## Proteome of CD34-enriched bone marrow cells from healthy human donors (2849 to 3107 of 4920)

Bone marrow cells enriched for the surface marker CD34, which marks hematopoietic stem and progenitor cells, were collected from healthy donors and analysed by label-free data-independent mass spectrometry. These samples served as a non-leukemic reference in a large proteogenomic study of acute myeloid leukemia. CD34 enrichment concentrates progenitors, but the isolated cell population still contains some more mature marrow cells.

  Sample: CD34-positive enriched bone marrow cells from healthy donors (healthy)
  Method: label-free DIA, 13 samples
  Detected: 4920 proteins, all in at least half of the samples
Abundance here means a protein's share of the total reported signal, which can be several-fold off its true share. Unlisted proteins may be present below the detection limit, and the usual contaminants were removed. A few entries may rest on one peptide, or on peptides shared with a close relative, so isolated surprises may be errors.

  ASPSCR1 (Tether containing UBX domain for GLUT4) [Q9BZE9]  31 ppm, seen in 12 of 13
  MBD2 (Methyl-CpG-binding domain protein 2) [Q9UBB5]  31 ppm, seen in 12 of 13
  WDR44 (WD repeat-containing protein 44) [Q5JSH3]  31 ppm
  GIT1 (ARF GTPase-activating protein GIT1) [Q9Y2X7]  31 ppm
  MFF (Mitochondrial fission factor) [Q9GZY8]  31 ppm, seen in 12 of 13
  CELF1 (CUGBP Elav-like family member 1) [Q92879]  31 ppm
  RBKS (Ribokinase) [Q9H477]  31 ppm
  EML2 (Echinoderm microtubule-associated protein-like 2) [O95834]  31 ppm
  CLUH (Clustered mitochondria protein homolog) [O75153]  31 ppm
  HDGFL3 (Hepatoma-derived growth factor-related protein 3) [Q9Y3E1]  31 ppm, seen in 7 of 13
  ZC3H11A (Zinc finger CCCH domain-containing protein 11A) [O75152]  31 ppm
  MRM1 (rRNA methyltransferase 1, mitochondrial) [Q6IN84]  31 ppm, seen in 11 of 13
  GATAD2B (Transcriptional repressor p66-beta) [Q8WXI9]  31 ppm
  LRCH4 (Leucine-rich repeat and calponin homology domain-containing protein 4) [O75427]  31 ppm
  PCNT (Pericentrin) [O95613]  31 ppm, seen in 12 of 13
  FXR1 (RNA-binding protein FXR1) [P51114]  31 ppm
  SBDS (Ribosome maturation protein SBDS) [Q9Y3A5]  31 ppm, seen in 12 of 13
  DBN1 (Drebrin) [Q16643]  31 ppm
  MBOAT7 (Membrane-bound acylglycerophosphatidylinositol O-acyltransferase MBOAT7) [Q96N66]  31 ppm
  NME4 (Nucleoside diphosphate kinase, mitochondrial) [O00746]  31 ppm
  CCNK (Cyclin-K) [O75909]  31 ppm
  CCDC91 (Coiled-coil domain-containing protein 91) [Q7Z6B0]  31 ppm, seen in 12 of 13
  NELFCD (Negative elongation factor C/D) [Q8IXH7]  31 ppm, seen in 12 of 13
  IMP3 (U3 small nucleolar ribonucleoprotein protein IMP3) [Q9NV31]  31 ppm
  THOC7 (THO complex subunit 7) [Q6I9Y2]  31 ppm, seen in 12 of 13
  CMTM3 (CKLF-like MARVEL transmembrane domain-containing protein 3) [Q96MX0]  31 ppm, seen in 11 of 13
  NARS2 (Asparaginyl-tRNA synthetase) [Q96I59]  31 ppm
  CASP4 (Caspase-4) [P49662]  31 ppm, seen in 12 of 13
  POLR2G (DNA-directed RNA polymerase II subunit RPB7) [P62487]  31 ppm
  PLAA (Phospholipase A-2-activating protein) [Q9Y263]  31 ppm
  NISCH (Nischarin) [Q9Y2I1]  31 ppm, seen in 12 of 13
  GLG1 (Golgi apparatus protein 1) [Q92896]  31 ppm
  ANKRD44 (Serine/threonine-protein phosphatase 6 regulatory ankyrin repeat subunit B) [Q8N8A2]  30 ppm
  PPIG (Peptidyl-prolyl cis-trans isomerase G) [Q13427]  30 ppm
  FHIT (Bis(5'-adenosyl)-triphosphatase) [P49789]  30 ppm, seen in 12 of 13
  TARS2 (Threonine--tRNA ligase, mitochondrial) [Q9BW92]  30 ppm, seen in 12 of 13
  TMEM230 (Transmembrane protein 230) [Q96A57]  30 ppm, seen in 7 of 13
  MPG (DNA-3-methyladenine glycosylase) [P29372]  30 ppm, seen in 12 of 13
  NXF1 (Nuclear RNA export factor 1) [Q9UBU9]  30 ppm
  DGKA (Diacylglycerol kinase alpha) [P23743]  30 ppm, seen in 12 of 13
  BAZ1A (Bromodomain adjacent to zinc finger domain protein 1A) [Q9NRL2]  30 ppm
  ROCK2 (Rho-associated protein kinase 2) [O75116]  30 ppm
  UGDH (UDP-glucose 6-dehydrogenase) [O60701]  30 ppm
  GINS4 (DNA replication complex GINS protein SLD5) [Q9BRT9]  30 ppm
  TSR1 (Pre-rRNA-processing protein TSR1 homolog) [Q2NL82]  30 ppm
  SARS2 (Serine--tRNA ligase, mitochondrial) [Q9NP81]  30 ppm
  QNG1 (Queuosine 5'-phosphate N-glycosylase/hydrolase) [Q5T6V5]  30 ppm
  ARHGEF7 (Rho guanine nucleotide exchange factor 7) [Q14155]  30 ppm
  PDXP (Chronophin) [Q96GD0]  30 ppm
  MGMT (Methylated-DNA--protein-cysteine methyltransferase) [P16455]  30 ppm, seen in 12 of 13
  NOC4L (Nucleolar complex protein 4 homolog) [Q9BVI4]  30 ppm
  H6PD (GDH/6PGL endoplasmic bifunctional protein) [O95479]  30 ppm
  CNOT7 (CCR4-NOT transcription complex subunit 7) [Q9UIV1]  30 ppm, seen in 12 of 13
  PDXK (Pyridoxal kinase) [O00764]  30 ppm
  CHORDC1 (Cysteine and histidine-rich domain-containing protein 1) [Q9UHD1]  30 ppm
  ATP2B4 (Plasma membrane calcium-transporting ATPase 4) [P23634]  30 ppm
  PPP1R2 (Protein phosphatase inhibitor 2) [P41236]  30 ppm, seen in 12 of 13
  CTNND1 (Catenin delta-1) [O60716]  30 ppm
  LZTFL1 (Leucine zipper transcription factor-like protein 1) [Q9NQ48]  30 ppm, seen in 12 of 13
  TRAM1 (Translocating chain-associated membrane protein 1) [Q15629]  30 ppm, seen in 12 of 13
  UBE2J1 (Ubiquitin-conjugating enzyme E2 J1) [Q9Y385]  30 ppm
  NMI (N-myc-interactor) [Q13287]  30 ppm
  ASCC3 (Activating signal cointegrator 1 complex subunit 3) [Q8N3C0]  30 ppm
  SAAL1 (Protein SAAL1) [Q96ER3]  30 ppm, seen in 11 of 13
  NME2P1 (Putative nucleoside diphosphate kinase) [O60361]  30 ppm, seen in 12 of 13
  DCAKD (Dephospho-CoA kinase domain-containing protein) [Q8WVC6]  30 ppm, seen in 11 of 13
  BPNT2 (Golgi-resident adenosine 3',5'-bisphosphate 3'-phosphatase) [Q9NX62]  30 ppm
  MEMO1 (Protein MEMO1) [Q9Y316]  30 ppm
  TXLNA (Alpha-taxilin) [P40222]  30 ppm
  RAB3D (Ras-related protein Rab-3D) [O95716]  30 ppm
  PTP4A2 (Protein tyrosine phosphatase type IVA 2) [Q12974]  30 ppm
  SP100 (Nuclear autoantigen Sp-100) [P23497]  30 ppm
  DHODH (Dihydroorotate dehydrogenase (quinone), mitochondrial) [Q02127]  30 ppm
  IDH3B (Isocitrate dehydrogenase [NAD] subunit beta, mitochondrial) [O43837]  30 ppm
  EXOSC6 (Exosome complex component MTR3) [Q5RKV6]  30 ppm
  MRPL49 (Large ribosomal subunit protein mL49) [Q13405]  30 ppm
  CARMIL2 (Capping protein, Arp2/3 and myosin-I linker protein 2) [Q6F5E8]  30 ppm
  DIMT1 (Dimethyladenosine transferase) [Q9UNQ2]  30 ppm
  SPOUT1 (28S rRNA (uridine-N(3))-methyltransferase) [Q5T280]  30 ppm, seen in 12 of 13
  UAP1L1 (UDP-N-acetylhexosamine pyrophosphorylase-like protein 1) [Q3KQV9]  30 ppm, seen in 12 of 13
  OCIAD2 (OCIA domain-containing protein 2) [Q56VL3]  30 ppm, seen in 11 of 13
  GNA11 (Guanine nucleotide-binding protein subunit alpha-11) [P29992]  30 ppm
  TMBIM6 (Bax inhibitor 1) [P55061]  30 ppm
  YEATS4 (YEATS domain-containing protein 4) [O95619]  30 ppm
  DNAJC17 (DnaJ homolog subfamily C member 17) [Q9NVM6]  30 ppm
  AAMP (Angio-associated migratory cell protein) [Q13685]  30 ppm
  MDC1 (Mediator of DNA damage checkpoint protein 1) [Q14676]  30 ppm
  DCAF13 (DDB1- and CUL4-associated factor 13) [Q9NV06]  30 ppm, seen in 11 of 13
  SYK (Tyrosine-protein kinase SYK) [P43405]  30 ppm
  PCM1 (Pericentriolar material 1 protein) [Q15154]  30 ppm
  DNAJC13 (DnaJ homolog subfamily C member 13) [O75165]  30 ppm
  VMP1 (Vacuole membrane protein 1) [Q96GC9]  30 ppm
  BCL2 (Apoptosis regulator Bcl-2) [P10415]  30 ppm, seen in 9 of 13
  APOBR (Apolipoprotein B receptor) [Q0VD83]  30 ppm
  PIH1D1 (PIH1 domain-containing protein 1) [Q9NWS0]  30 ppm, seen in 12 of 13
  CD58 (Lymphocyte function-associated antigen 3) [P19256]  30 ppm
  CXorf38 (Uncharacterized protein CXorf38) [Q8TB03]  30 ppm, seen in 9 of 13
  MRPL14 (Large ribosomal subunit protein uL14m) [Q6P1L8]  29 ppm
  PDXDC1 (Pyridoxal-dependent decarboxylase domain-containing protein 1) [Q6P996]  29 ppm
  MFSD10 (Major facilitator superfamily domain-containing protein 10) [Q14728]  29 ppm
  DAGLB (Diacylglycerol lipase-beta) [Q8NCG7]  29 ppm
  RCN3 (Reticulocalbin-3) [Q96D15]  29 ppm, seen in 12 of 13
  EIF2B2 (Translation initiation factor eIF2B subunit beta) [P49770]  29 ppm
  SYVN1 (E3 ubiquitin-protein ligase synoviolin) [Q86TM6]  29 ppm, seen in 10 of 13
  CUL4B (Cullin-4B) [Q13620]  29 ppm
  PEX11B (Peroxisomal membrane protein 11B) [O96011]  29 ppm
  NUP88 (Nuclear pore complex protein Nup88) [Q99567]  29 ppm
  HSPBP1 (Hsp70-binding protein 1) [Q9NZL4]  29 ppm
  PPIL4 (Peptidyl-prolyl cis-trans isomerase-like 4) [Q8WUA2]  29 ppm
  ILVBL (2-hydroxyacyl-CoA lyase 2) [A1L0T0]  29 ppm
  NDUFA6 (NADH dehydrogenase [ubiquinone] 1 alpha subcomplex subunit 6) [P56556]  29 ppm
  TXNL4A (Thioredoxin-like protein 4A) [P83876]  29 ppm
  VPS33A (Vacuolar protein sorting-associated protein 33A) [Q96AX1]  29 ppm
  LAGE3 (EKC/KEOPS complex subunit LAGE3) [Q14657]  29 ppm
  HMGN3 (High mobility group nucleosome-binding domain-containing protein 3) [Q15651]  29 ppm, seen in 12 of 13
  COQ9 (Ubiquinone biosynthesis protein COQ9, mitochondrial) [O75208]  29 ppm
  TTC19 (Tetratricopeptide repeat protein 19, mitochondrial) [Q6DKK2]  29 ppm, seen in 12 of 13
  ABCF3 (ATP-binding cassette sub-family F member 3) [Q9NUQ8]  29 ppm
  BABAM2 (BRISC and BRCA1-A complex member 2) [Q9NXR7]  29 ppm, seen in 9 of 13
  PSMB5 (Proteasome subunit beta type-5) [P28074]  29 ppm
  LACTB (Serine beta-lactamase-like protein LACTB, mitochondrial) [P83111]  29 ppm
  ACYP2 (Acylphosphatase-2) [P14621]  29 ppm, seen in 12 of 13
  STRBP (Spermatid perinuclear RNA-binding protein) [Q96SI9]  29 ppm
  NGLY1 (Peptide-N(4)-(N-acetyl-beta-glucosaminyl)asparagine amidase) [Q96IV0]  29 ppm, seen in 12 of 13
  MRPL48 (Large ribosomal subunit protein mL48) [Q96GC5]  29 ppm
  POGZ (Pogo transposable element with ZNF domain) [Q7Z3K3]  29 ppm
  MRPL23 (Large ribosomal subunit protein uL23m) [Q16540]  29 ppm, seen in 11 of 13
  PPCDC (Phosphopantothenoylcysteine decarboxylase) [Q96CD2]  29 ppm, seen in 10 of 13
  FNTA (Protein farnesyltransferase/geranylgeranyltransferase type-1 subunit alpha) [P49354]  29 ppm
  CNOT10 (CCR4-NOT transcription complex subunit 10) [Q9H9A5]  29 ppm
  UBA5 (Ubiquitin-like modifier-activating enzyme 5) [Q9GZZ9]  29 ppm, seen in 12 of 13
  CUL4A (Cullin-4A) [Q13619]  29 ppm
  PCCA (Propionyl-CoA carboxylase alpha chain, mitochondrial) [P05165]  29 ppm
  NCAPG (Condensin complex subunit 3) [Q9BPX3]  29 ppm
  ITGA4 (Integrin alpha-4) [P13612]  29 ppm
  TSC22D1 (TSC22 domain family protein 1) [Q15714]  29 ppm, seen in 12 of 13
  TP53BP1 (TP53-binding protein 1) [Q12888]  29 ppm
  A0A0B4J2E5 (Uncharacterized protein)  29 ppm, seen in 12 of 13
  TPSB2/TPSAB1 (Tryptase beta-2) [P20231]  29 ppm, seen in 8 of 13
  FES (Tyrosine-protein kinase Fes/Fps) [P07332]  29 ppm
  DGKZ (Diacylglycerol kinase zeta) [Q13574]  29 ppm
  THOC1 (THO complex subunit 1) [Q96FV9]  29 ppm
  CEBPA (CCAAT/enhancer-binding protein alpha) [P49715]  29 ppm, seen in 8 of 13
  SRA1 (Steroid receptor RNA activator 1) [Q9HD15]  29 ppm, seen in 12 of 13
  DIAPH2 (Protein diaphanous homolog 2) [O60879]  29 ppm, seen in 12 of 13
  SLC25A13 (Electrogenic aspartate/glutamate antiporter SLC25A13, mitochondrial) [Q9UJS0]  29 ppm
  ATP6V1D (V-type proton ATPase subunit D) [Q9Y5K8]  29 ppm
  MTHFD2 (Bifunctional methylenetetrahydrofolate dehydrogenase/cyclohydrolase, mitochondrial) [P13995]  29 ppm, seen in 12 of 13
  CHTOP (Chromatin target of PRMT1 protein) [Q9Y3Y2]  29 ppm
  MTX2 (Metaxin-2) [O75431]  29 ppm
  SLC39A11 (Zinc transporter ZIP11) [Q8N1S5]  29 ppm, seen in 11 of 13
  TMEM14C (Transmembrane protein 14C) [Q9P0S9]  29 ppm, seen in 12 of 13
  AP1S1 (AP-1 complex subunit sigma-1A) [P61966]  29 ppm, seen in 11 of 13
  EIF2A (Eukaryotic translation initiation factor 2A) [Q9BY44]  29 ppm
  POGLUT3 (Protein O-glucosyltransferase 3) [Q7Z4H8]  29 ppm
  KAT8 (Histone acetyltransferase KAT8) [Q9H7Z6]  29 ppm, seen in 12 of 13
  BUD23 (18S rRNA (guanine-N(7))-methyltransferase) [O43709]  29 ppm, seen in 11 of 13
  CCDC97 (Coiled-coil domain-containing protein 97) [Q96F63]  29 ppm, seen in 12 of 13
  QRICH1 (Transcriptional regulator QRICH1) [Q2TAL8]  29 ppm, seen in 12 of 13
  ZFR (Zinc finger RNA-binding protein) [Q96KR1]  28 ppm
  CLEC11A (C-type lectin domain family 11 member A) [Q9Y240]  28 ppm, seen in 11 of 13
  TUBGCP3 (Gamma-tubulin complex component 3) [Q96CW5]  28 ppm
  ORMDL2 (ORM1-like protein 2) [Q53FV1]  28 ppm, seen in 12 of 13
  ATG7 (Ubiquitin-like modifier-activating enzyme ATG7) [O95352]  28 ppm
  PPOX (Protoporphyrinogen oxidase) [P50336]  28 ppm
  CDK5RAP3 (CDK5 regulatory subunit-associated protein 3) [Q96JB5]  28 ppm
  EML4 (Echinoderm microtubule-associated protein-like 4) [Q9HC35]  28 ppm
  HEATR3 (HEAT repeat-containing protein 3) [Q7Z4Q2]  28 ppm
  ABRACL (Costars family protein ABRACL) [Q9P1F3]  28 ppm, seen in 12 of 13
  CDC73 (Parafibromin) [Q6P1J9]  28 ppm
  ARMC6 (Armadillo repeat-containing protein 6) [Q6NXE6]  28 ppm
  SPG21 (Maspardin) [Q9NZD8]  28 ppm
  MCEE (Methylmalonyl-CoA epimerase, mitochondrial) [Q96PE7]  28 ppm, seen in 12 of 13
  EIPR1 (EARP and GARP complex-interacting protein 1) [Q53HC9]  28 ppm, seen in 10 of 13
  MAPK3 (Mitogen-activated protein kinase 3) [P27361]  28 ppm
  EMG1 (Ribosomal RNA small subunit methyltransferase NEP1) [Q92979]  28 ppm, seen in 12 of 13
  HDAC7 (Histone deacetylase 7) [Q8WUI4]  28 ppm, seen in 12 of 13
  NOL11 (Nucleolar protein 11) [Q9H8H0]  28 ppm, seen in 11 of 13
  IRF2BP1 (Interferon regulatory factor 2-binding protein 1) [Q8IU81]  28 ppm, seen in 12 of 13
  PTPRE (Receptor-type tyrosine-protein phosphatase epsilon) [P23469]  28 ppm
  THUMPD1 (THUMP domain-containing protein 1) [Q9NXG2]  28 ppm
  BYSL (Bystin) [Q13895]  28 ppm
  REL (Proto-oncogene c-Rel) [Q04864]  28 ppm
  ACADSB (Short/branched chain specific acyl-CoA dehydrogenase, mitochondrial) [P45954]  28 ppm
  TXN2 (Thioredoxin, mitochondrial) [Q99757]  28 ppm, seen in 12 of 13
  USP4 (Ubiquitin carboxyl-terminal hydrolase 4) [Q13107]  28 ppm
  USP11 (Ubiquitin carboxyl-terminal hydrolase 11) [P51784]  28 ppm, seen in 11 of 13
  RRP1B (Ribosomal RNA processing protein 1 homolog B) [Q14684]  28 ppm
  ARHGAP15 (Rho GTPase-activating protein 15) [Q53QZ3]  28 ppm, seen in 12 of 13
  SAMD1 (Sterile alpha motif domain-containing protein 1) [Q6SPF0]  28 ppm, seen in 11 of 13
  PLCG2 (1-phosphatidylinositol 4,5-bisphosphate phosphodiesterase gamma-2) [P16885]  28 ppm
  COQ5 (2-methoxy-6-polyprenyl-1,4-benzoquinol methylase, mitochondrial) [Q5HYK3]  28 ppm
  SLC39A7 (Zinc transporter SLC39A7) [Q92504]  28 ppm
  NUDT16 (U8 snoRNA-decapping enzyme) [Q96DE0]  28 ppm
  PPP6C (Serine/threonine-protein phosphatase 6 catalytic subunit) [O00743]  28 ppm
  DNAJC2 (DnaJ homolog subfamily C member 2) [Q99543]  28 ppm
  SLC29A1 (Equilibrative nucleoside transporter 1) [Q99808]  28 ppm
  TRAPPC4 (Trafficking protein particle complex subunit 4) [Q9Y296]  28 ppm, seen in 12 of 13
  DCUN1D1 (DCN1-like protein 1) [Q96GG9]  28 ppm, seen in 12 of 13
  BET1L (BET1-like protein) [Q9NYM9]  28 ppm, seen in 11 of 13
  ACAP1 (Arf-GAP with coiled-coil, ANK repeat and PH domain-containing protein 1) [Q15027]  28 ppm
  CUSTOS (Protein CUSTOS) [Q96C57]  28 ppm, seen in 12 of 13
  IWS1 (Protein IWS1 homolog) [Q96ST2]  28 ppm
  HNRNPLL (Heterogeneous nuclear ribonucleoprotein L-like) [Q8WVV9]  28 ppm
  KLC1 (Kinesin light chain 1) [Q07866]  28 ppm
  MRPL44 (Large ribosomal subunit protein mL44) [Q9H9J2]  28 ppm, seen in 12 of 13
  NDUFS7 (NADH dehydrogenase [ubiquinone] iron-sulfur protein 7, mitochondrial) [O75251]  28 ppm
  C2orf49 (Ashwin) [Q9BVC5]  28 ppm, seen in 9 of 13
  LIG3 (DNA ligase 3) [P49916]  28 ppm
  GPHN (Gephyrin) [Q9NQX3]  28 ppm, seen in 9 of 13
  PTER (N-acetyltaurine hydrolase) [Q96BW5]  28 ppm
  ZNF326 (DBIRD complex subunit ZNF326) [Q5BKZ1]  28 ppm
  CTDP1 (RNA polymerase II subunit A C-terminal domain phosphatase) [Q9Y5B0]  28 ppm
  PPIP5K2 (Inositol hexakisphosphate and diphosphoinositol-pentakisphosphate kinase 2) [O43314]  28 ppm, seen in 12 of 13
  CEMIP2 (Cell surface hyaluronidase CEMIP2) [Q9UHN6]  28 ppm, seen in 7 of 13
  ADNP (Activity-dependent neuroprotector homeobox protein) [Q9H2P0]  28 ppm
  TATDN1 (Deoxyribonuclease TATDN1) [Q6P1N9]  28 ppm, seen in 11 of 13
  ARMT1 (Damage-control phosphatase ARMT1) [Q9H993]  28 ppm
  TMEM41B (Transmembrane protein 41B) [Q5BJD5]  28 ppm, seen in 12 of 13
  CCZ1B/CCZ1 (Vacuolar fusion protein CCZ1 homolog B) [P86790]  28 ppm, seen in 12 of 13
  TNS3 (Tensin-3) [Q68CZ2]  27 ppm
  SIRPB1 (Signal-regulatory protein beta-1) [O00241]  27 ppm, seen in 11 of 13
  ANXA3 (Annexin A3) [P12429]  27 ppm
  PARN (Poly(A)-specific ribonuclease PARN) [O95453]  27 ppm
  NOL9 (Polynucleotide 5'-hydroxyl-kinase NOL9) [Q5SY16]  27 ppm
  CMTR1 (Cap-specific mRNA (nucleoside-2'-O-)-methyltransferase 1) [Q8N1G2]  27 ppm, seen in 12 of 13
  ZCRB1 (Zinc finger CCHC-type and RNA-binding motif-containing protein 1) [Q8TBF4]  27 ppm, seen in 12 of 13
  MAP2K3 (Dual specificity mitogen-activated protein kinase kinase 3) [P46734]  27 ppm, seen in 12 of 13
  GINS3 (DNA replication complex GINS protein PSF3) [Q9BRX5]  27 ppm
  RASAL3 (RAS protein activator like-3) [Q86YV0]  27 ppm
  NME3 (Nucleoside diphosphate kinase 3) [Q13232]  27 ppm, seen in 11 of 13
  BRD8 (Bromodomain-containing protein 8) [Q9H0E9]  27 ppm, seen in 12 of 13
  UPF2 (Regulator of nonsense transcripts 2) [Q9HAU5]  27 ppm
  GAPVD1 (GTPase-activating protein and VPS9 domain-containing protein 1) [Q14C86]  27 ppm
  WDR36 (WD repeat-containing protein 36) [Q8NI36]  27 ppm
  CLP1 (Polyribonucleotide 5'-hydroxyl-kinase Clp1) [Q92989]  27 ppm, seen in 9 of 13
  TBCC (Tubulin-specific chaperone C) [Q15814]  27 ppm, seen in 12 of 13
  PTK2B (Protein-tyrosine kinase 2-beta) [Q14289]  27 ppm
  RFTN1 (Raftlin) [Q14699]  27 ppm
  COMMD1 (COMM domain-containing protein 1) [Q8N668]  27 ppm
  KPNA3 (Importin subunit alpha-4) [O00505]  27 ppm
  HLA-DQB1 (HLA class II histocompatibility antigen, DQ beta 1 chain) [P01920]  27 ppm, seen in 8 of 13
  ZW10 (Centromere/kinetochore protein zw10 homolog) [O43264]  27 ppm
  STARD7 (StAR-related lipid transfer protein 7, mitochondrial) [Q9NQZ5]  27 ppm, seen in 7 of 13
  ADGRE5 (Adhesion G protein-coupled receptor E5) [P48960]  27 ppm
  SCLY (Selenocysteine lyase) [Q96I15]  27 ppm
  PPP1R9B (Neurabin-2) [Q96SB3]  27 ppm
  PSMG3 (Proteasome assembly chaperone 3) [Q9BT73]  27 ppm
  GRSF1 (G-rich sequence factor 1) [Q12849]  27 ppm
  MPZL1 (Myelin protein zero-like protein 1) [O95297]  27 ppm, seen in 9 of 13
  METTL3 (N(6)-adenosine-methyltransferase catalytic subunit METTL3) [Q86U44]  27 ppm, seen in 12 of 13
  CD180 (CD180 antigen) [Q99467]  27 ppm, seen in 12 of 13
  CYFIP2 (Cytoplasmic FMR1-interacting protein 2) [Q96F07]  27 ppm
  PCYOX1 (Prenylcysteine oxidase 1) [Q9UHG3]  27 ppm, seen in 11 of 13
  CCDC50 (Coiled-coil domain-containing protein 50) [Q8IVM0]  27 ppm, seen in 8 of 13
  UTP3 (Something about silencing protein 10) [Q9NQZ2]  27 ppm, seen in 10 of 13
  LY75 (Lymphocyte antigen 75) [O60449]  27 ppm
  DUS3L (tRNA-dihydrouridine(47) synthase [NAD(P)(+)]-like) [Q96G46]  27 ppm, seen in 12 of 13
  CTPS2 (CTP synthase 2) [Q9NRF8]  27 ppm